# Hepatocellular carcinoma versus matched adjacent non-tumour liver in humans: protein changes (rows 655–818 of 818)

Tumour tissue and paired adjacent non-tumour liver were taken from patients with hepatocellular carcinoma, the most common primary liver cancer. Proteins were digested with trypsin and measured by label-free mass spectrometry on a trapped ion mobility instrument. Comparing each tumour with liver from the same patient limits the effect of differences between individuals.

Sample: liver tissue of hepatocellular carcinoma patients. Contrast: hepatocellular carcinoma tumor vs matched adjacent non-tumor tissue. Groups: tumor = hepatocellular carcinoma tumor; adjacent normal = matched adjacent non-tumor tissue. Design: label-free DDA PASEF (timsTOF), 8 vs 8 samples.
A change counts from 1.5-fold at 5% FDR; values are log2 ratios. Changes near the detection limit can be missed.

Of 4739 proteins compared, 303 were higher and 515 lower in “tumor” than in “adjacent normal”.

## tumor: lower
• Sideroflexin-5 (SFXN5): -1.2, 7/8 agree, q=0.04
• 5'-AMP-activated protein kinase catalytic subunit alpha-1 (PRKAA1): -1.2, 8/8 agree, q=0.02
• Probable imidazolonepropionase (AMDHD1): -1.2, 7/8 agree, q=0.03
• Gephyrin (GPHN): -1.2, 8/8 agree, q=0.01
• Fermitin family homolog 2 (FERMT2): -1.2, 8/8 agree, q=0.004
• Selenide, water dikinase 2 (SEPHS2): -1.2, 8/8 agree, q=0.01
• Unconventional myosin-Ic (MYO1C): -1.2, 8/8 agree, q=0.007
• Carnitine O-palmitoyltransferase 2, mitochondrial (CPT2): -1.2, 7/8 agree, q=0.03
• Hemoglobin subunit delta (HBD): -1.2, 7/8 agree, q=0.04
• Na(+)/H(+) exchange regulatory cofactor NHE-RF2 (NHERF2): -1.2, 8/8 agree, q=0.02
• Delta-1-pyrroline-5-carboxylate dehydrogenase, mitochondrial (ALDH4A1): -1.2, 7/8 agree, q=0.03
• Choline dehydrogenase, mitochondrial (CHDH): -1.2, 7/8 agree, q=0.04
• Serum paraoxonase/arylesterase 1 (PON1): -1.2, 7/8 agree, q=0.04
• Microsomal glutathione S-transferase 1 (MGST1): -1.2, 8/8 agree, q=0.01
• Interferon-induced protein with tetratricopeptide repeats 2 (IFIT2): -1.2, 5/5 agree, q=0.04
• 2'-5'-oligoadenylate synthase 2 (OAS2): -1.2, 8/8 agree, q=0.02
• Rab GTPase-binding effector protein 1 (RABEP1): -1.2, 8/8 agree, q=0.01
• 5'-AMP-activated protein kinase subunit gamma-1 (PRKAG1): -1.1, 8/8 agree, q=0.03
• Tensin-2 (TNS2): -1.1, 6/6 agree, q=0.02
• Phospholipid hydroperoxide glutathione peroxidase GPX4 (GPX4): -1.1, 8/8 agree, q=0.01
• Phosphoserine aminotransferase (PSAT1): -1.1, 7/8 agree, q=0.02
• Aldehyde dehydrogenase family 3 member A2 (ALDH3A2): -1.1, 8/8 agree, q=0.007
• Interferon-induced protein with tetratricopeptide repeats 3 (IFIT3): -1.1, 7/7 agree, q=0.02
• 2-iminobutanoate/2-iminopropanoate deaminase (RIDA): -1.1, 6/8 agree, q=0.04
• Protein mono-ADP-ribosyltransferase PARP9 (PARP9): -1.1, 7/8 agree, q=0.04
• NADH dehydrogenase [ubiquinone] 1 alpha subcomplex subunit 12 (NDUFA12): -1.1, 7/8 agree, q=0.02
• Platelet-activating factor acetylhydrolase 2, cytoplasmic (PAFAH2): -1.1, 7/8 agree, q=0.03
• Ribokinase (RBKS): -1.1, 7/8 agree, q=0.04
• Receptor expression-enhancing protein 6 (REEP6): -1.1, 7/8 agree, q=0.04
• Peroxisomal 2,4-dienoyl-CoA reductase [(3E)-enoyl-CoA-producing] (DECR2): -1.1, 7/8 agree, q=0.04
• Asialoglycoprotein receptor 1 (ASGR1): -1.1, 8/8 agree, q=0.03
• Lon protease homolog, mitochondrial (LONP1): -1.1, 6/8 agree, q=0.04
• Arylsulfatase D (ARSD): -1.1, 6/7 agree, q=0.04
• Alcohol dehydrogenase class-3 (ADH5): -1.1, 8/8 agree, q=0.01
• GTP cyclohydrolase 1 feedback regulatory protein (GCHFR): -1.1, 7/8 agree, q=0.02
• Mevalonate kinase (MVK): -1.1, 7/7 agree, q=0.03
• Scavenger receptor cysteine-rich type 1 protein M130 (CD163): -1.1, 7/8 agree, q=0.03
• VPS35 endosomal protein-sorting factor-like (VPS35L): -1.1, 8/8 agree, q=0.02
• Peroxiredoxin-4 (PRDX4): -1.1, 8/8 agree, q=0.01
• 3-hydroxyisobutyryl-CoA hydrolase, mitochondrial (HIBCH): -1.1, 8/8 agree, q=0.04
• Mannose-P-dolichol utilization defect 1 protein (MPDU1): -1.1, 8/8 agree, q=0.007
• ATP-binding cassette sub-family C member 2 (ABCC2): -1.1, 6/7 agree, q=0.03
• Cytochrome c oxidase subunit 3 (MT-CO3): -1.1, 8/8 agree, q=0.02
• PDZ and LIM domain protein 5 (PDLIM5): -1.0, 8/8 agree, q=0.01
• Glycine amidinotransferase, mitochondrial (GATM): -1.0, 8/8 agree, q=0.02
• ATP synthase mitochondrial F1 complex assembly factor 2 (ATPAF2): -1.0, 7/7 agree, q=0.04
• Alpha-parvin (PARVA): -1.0, 8/8 agree, q=0.02
• Prostaglandin reductase 1 (PTGR1): -1.0, 7/8 agree, q=0.02
• S-formylglutathione hydrolase (ESD): -1.0, 8/8 agree, q=0.009
• Thioredoxin reductase 2, mitochondrial (TXNRD2): -1.0, 7/8 agree, q=0.03
• Flavin reductase (NADPH) (BLVRB): -1.0, 8/8 agree, q=0.01
• Cytochrome b5 (CYB5A): -1.0, 8/8 agree, q=0.01
• NmrA-like family domain-containing protein 1 (NMRAL1): -1.0, 8/8 agree, q=0.02
• Scaffold protein ILK (ILK): -1.0, 7/8 agree, q=0.02
• Sulfotransferase 2A1 (SULT2A1): -1.0, 8/8 agree, q=0.03
• Sorbin and SH3 domain-containing protein 1 (SORBS1): -1.0, 7/8 agree, q=0.03
• Very-long-chain 3-oxoacyl-CoA reductase (HSD17B12): -1.0, 6/8 agree, q=0.04
• ELKS/Rab6-interacting/CAST family member 1 (ERC1): -1.0, 7/8 agree, q=0.02
• Ornithine aminotransferase, mitochondrial (OAT): -1.0, 7/8 agree, q=0.05
• Enoyl-CoA delta isomerase 2 (ECI2): -1.0, 8/8 agree, q=0.05
• Isocitrate dehydrogenase [NADP], mitochondrial (IDH2): -1.0, 6/8 agree, q=0.05
• Methylthioribose-1-phosphate isomerase (MRI1): -1.0, 7/7 agree, q=0.03
• Ubiquitin carboxyl-terminal hydrolase isozyme L3 (UCHL3): -1.0, 8/8 agree, q=0.02
• NADH dehydrogenase [ubiquinone] 1 alpha subcomplex subunit 9, mitochondrial (NDUFA9): -1.0, 7/8 agree, q=0.03
• Sterol 26-hydroxylase, mitochondrial (CYP27A1): -1.0, 7/8 agree, q=0.03
• 3-hydroxyacyl-CoA dehydrogenase type-2 (HSD17B10): -1.0, 7/8 agree, q=0.04
• Hydroxyacylglutathione hydrolase, mitochondrial (HAGH): -1.0, 6/8 agree, q=0.04
• Thiol S-methyltransferase TMT1A (TMT1A): -0.9, 8/8 agree, q=0.02
• Cytochrome c oxidase subunit 6A1, mitochondrial (COX6A1): -0.9, 7/8 agree, q=0.03
• Rho-related GTP-binding protein RhoB (RHOB): -0.9, 6/6 agree, q=0.04
• Tensin-1 (TNS1): -0.9, 8/8 agree, q=0.01
• Myosin light chain kinase, smooth muscle (MYLK): -0.9, 7/8 agree, q=0.04
• Annexin A6 (ANXA6): -0.9, 8/8 agree, q=0.02
• Polymerase delta-interacting protein 2 (POLDIP2): -0.9, 8/8 agree, q=0.03
• Alanine--glyoxylate aminotransferase (AGXT): -0.9, 8/8 agree, q=0.04
• N-acetyltaurine hydrolase (PTER): -0.9, 6/7 agree, q=0.04
• Aldo-keto reductase family 1 member A1 (AKR1A1): -0.9, 8/8 agree, q=0.02
• Adenosine 5'-monophosphoramidase HINT2 (HINT2): -0.9, 7/8 agree, q=0.05
• 4'-phosphopantetheine phosphatase (PANK4): -0.9, 8/8 agree, q=0.02
• Fatty acid-binding protein, liver (FABP1): -0.9, 7/8 agree, q=0.03
• Carboxymethylenebutenolidase homolog (CMBL): -0.9, 8/8 agree, q=0.03
• NLR family member X1 (NLRX1): -0.9, 6/7 agree, q=0.04
• Protein transport protein Sec23A (SEC23A): -0.9, 8/8 agree, q=0.03
• Vinexin (SORBS3): -0.9, 8/8 agree, q=0.02
• Junction plakoglobin (JUP): -0.9, 7/8 agree, q=0.03
• Cytosol aminopeptidase (LAP3): -0.9, 7/8 agree, q=0.03
• Rabankyrin-5 (ANKFY1): -0.9, 7/7 agree, q=0.02
• Electron transfer flavoprotein subunit alpha, mitochondrial (ETFA): -0.9, 8/8 agree, q=0.03
• Glutamine amidotransferase-like class 1 domain-containing protein 3, mitochondrial (GATD3): -0.9, 8/8 agree, q=0.03
• Adenosine kinase (ADK): -0.9, 7/8 agree, q=0.04
• Mitochondrial 2-oxoglutarate/malate carrier protein (SLC25A11): -0.9, 8/8 agree, q=0.02
• Cytoplasmic aconitate hydratase (ACO1): -0.9, 8/8 agree, q=0.03
• 2-oxoglutarate dehydrogenase complex component E1 (OGDH): -0.9, 8/8 agree, q=0.04
• Succinate dehydrogenase [ubiquinone] iron-sulfur subunit, mitochondrial (SDHB): -0.9, 8/8 agree, q=0.03
• GTPase KRas (KRAS): -0.9, 6/6 agree, q=0.03
• Glutathione peroxidase 1 (GPX1): -0.9, 7/8 agree, q=0.04
• Tetratricopeptide repeat protein 38 (TTC38): -0.9, 8/8 agree, q=0.03
• Nicotinamide N-methyltransferase (NNMT): -0.8, 7/8 agree, q=0.03
• 4-trimethylaminobutyraldehyde dehydrogenase (ALDH9A1): -0.8, 7/8 agree, q=0.04
• ATP-binding cassette sub-family D member 3 (ABCD3): -0.8, 8/8 agree, q=0.02
• Protein EFR3 homolog A (EFR3A): -0.8, 7/7 agree, q=0.03
• Ubiquinone biosynthesis O-methyltransferase, mitochondrial (COQ3): -0.8, 7/8 agree, q=0.04
• Corrinoid adenosyltransferase MMAB (MMAB): -0.8, 7/8 agree, q=0.05
• Very-long-chain enoyl-CoA reductase (TECR): -0.8, 7/8 agree, q=0.03
• Selenocysteine-specific elongation factor (EEFSEC): -0.8, 8/8 agree, q=0.03
• Microsomal glutathione S-transferase 2 (MGST2): -0.8, 8/8 agree, q=0.01
• Haptoglobin (HP): -0.8, 8/8 agree, q=0.03
• Fibronectin type-III domain-containing protein 3A (FNDC3A): -0.8, 7/8 agree, q=0.03
• Vitamin K epoxide reductase complex subunit 1 (VKORC1): -0.8, 7/8 agree, q=0.05
• Cytochrome c oxidase subunit 2 (MT-CO2): -0.8, 8/8 agree, q=0.03
• Actin-related protein 2/3 complex subunit 1A (ARPC1A): -0.8, 7/8 agree, q=0.03
• Superoxide dismutase [Cu-Zn] (SOD1): -0.8, 8/8 agree, q=0.02
• Metal cation symporter ZIP14 (SLC39A14): -0.8, 6/8 agree, q=0.05
• NADPH--cytochrome P450 reductase (POR): -0.8, 7/8 agree, q=0.03
• SEC14-like protein 4 (SEC14L4): -0.8, 7/8 agree, q=0.05
• Ornithine transcarbamylase, mitochondrial (OTC): -0.8, 8/8 agree, q=0.04
• Dolichyl-phosphate beta-glucosyltransferase (ALG5): -0.8, 7/8 agree, q=0.03
• Vacuolar protein sorting-associated protein 26C (VPS26C): -0.8, 7/8 agree, q=0.03
• PALM2-AKAP2 fusion protein (PALM2AKAP2): -0.8, 7/8 agree, q=0.03
• Oxaloacetate tautomerase FAHD1, mitochondrial (FAHD1): -0.8, 7/8 agree, q=0.03
• NADH dehydrogenase [ubiquinone] 1 alpha subcomplex subunit 2 (NDUFA2): -0.8, 8/8 agree, q=0.03
• NADH dehydrogenase [ubiquinone] 1 alpha subcomplex subunit 11 (NDUFA11): -0.8, 7/8 agree, q=0.03
• Catenin delta-1 (CTNND1): -0.8, 8/8 agree, q=0.02
• Protein disulfide-isomerase A5 (PDIA5): -0.8, 7/8 agree, q=0.04
• Calcium-regulated heat-stable protein 1 (CARHSP1): -0.8, 7/8 agree, q=0.04
• Protein transport protein Sec24D (SEC24D): -0.8, 8/8 agree, q=0.02
• NADH dehydrogenase [ubiquinone] 1 alpha subcomplex subunit 6 (NDUFA6): -0.8, 6/8 agree, q=0.04
• NADH dehydrogenase [ubiquinone] 1 alpha subcomplex subunit 10, mitochondrial (NDUFA10): -0.8, 7/8 agree, q=0.04
• Copper chaperone for superoxide dismutase (CCS): -0.8, 8/8 agree, q=0.03
• Ubiquitin-like protein ISG15 (ISG15): -0.8, 8/8 agree, q=0.02
• Protein argonaute-1 (AGO1): -0.8, 7/7 agree, q=0.04
• Protein SCO1 homolog, mitochondrial (SCO1): -0.8, 8/8 agree, q=0.04
• Mitochondrial intermediate peptidase (MIPEP): -0.8, 7/8 agree, q=0.05
• Ras-related protein Rab-17 (RAB17): -0.8, 7/7 agree, q=0.03
• Catenin beta-1 (CTNNB1): -0.8, 7/8 agree, q=0.04
• Dihydrolipoyllysine-residue succinyltransferase component of 2-oxoglutarate dehydrogenase complex, mitochondrial (DLST): -0.8, 7/8 agree, q=0.04
• Succinate dehydrogenase [ubiquinone] flavoprotein subunit, mitochondrial (SDHA): -0.7, 8/8 agree, q=0.02
• LIM and senescent cell antigen-like-containing domain protein 1 (LIMS1): -0.7, 7/8 agree, q=0.05
• Sorting nexin-9 (SNX9): -0.7, 8/8 agree, q=0.04
• Frataxin, mitochondrial (FXN): -0.7, 8/8 agree, q=0.04
• Serine hydroxymethyltransferase, mitochondrial (SHMT2): -0.7, 7/8 agree, q=0.04
• Utrophin (UTRN): -0.7, 7/8 agree, q=0.05
• ADP-ribose pyrophosphatase, mitochondrial (NUDT9): -0.7, 7/8 agree, q=0.05
• 3-oxoacyl-[acyl-carrier-protein] synthase, mitochondrial (OXSM): -0.7, 8/8 agree, q=0.03
• Glyoxalase domain-containing protein 4 (GLOD4): -0.7, 8/8 agree, q=0.01
• Mannosyl-oligosaccharide glucosidase (MOGS): -0.7, 7/8 agree, q=0.05
• Succinate--CoA ligase [ADP/GDP-forming] subunit alpha, mitochondrial (SUCLG1): -0.7, 8/8 agree, q=0.04
• Prenylcysteine oxidase 1 (PCYOX1): -0.7, 7/8 agree, q=0.04
• Dual specificity mitogen-activated protein kinase kinase 1 (MAP2K1): -0.7, 8/8 agree, q=0.03
• Phosphatidylethanolamine-binding protein 1 (PEBP1): -0.7, 8/8 agree, q=0.04
• Protein ERGIC-53 (LMAN1): -0.7, 7/8 agree, q=0.04
• Transmembrane emp24 domain-containing protein 1 (TMED1): -0.7, 8/8 agree, q=0.03
• Melanoma inhibitory activity protein 2 (MIA2): -0.7, 7/8 agree, q=0.04
• Apoptosis-inducing factor 1, mitochondrial (AIFM1): -0.7, 8/8 agree, q=0.04
• Membrane-associated progesterone receptor component 2 (PGRMC2): -0.7, 7/8 agree, q=0.04
• Signal transducer and activator of transcription 6 (STAT6): -0.7, 8/8 agree, q=0.05
• Ferrochelatase, mitochondrial (FECH): -0.6, 8/8 agree, q=0.03
• Delta-aminolevulinic acid dehydratase (ALAD): -0.6, 8/8 agree, q=0.04
• E3 ubiquitin/ISG15 ligase TRIM25 (TRIM25): -0.6, 8/8 agree, q=0.05
• 14-3-3 protein epsilon (YWHAE): -0.6, 8/8 agree, q=0.03
• Succinate--CoA ligase [GDP-forming] subunit beta, mitochondrial (SUCLG2): -0.6, 8/8 agree, q=0.04
• Sideroflexin-1 (SFXN1): -0.6, 7/8 agree, q=0.04
• Glutamate--cysteine ligase catalytic subunit (GCLC): -0.6, 8/8 agree, q=0.02
• Transmembrane protein 205 (TMEM205): -0.6, 8/8 agree, q=0.02